Title: Chlorocebus sabaeus LYPLA2 Lysophospholipase 2

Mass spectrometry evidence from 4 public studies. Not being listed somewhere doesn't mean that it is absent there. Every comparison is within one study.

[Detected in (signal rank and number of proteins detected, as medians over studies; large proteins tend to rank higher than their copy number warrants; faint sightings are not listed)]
Vero E6 cells  #540 of 5100 (2 studies, 320 to 760)
Vero E6 cells (Chlorocebus sabaeus with Severe acute respiratory syndrome coronavirus 2)  #810 of 4400 (3 studies, 400 to 2900)
COS-7 cells  #2400 of 7900 (1 study)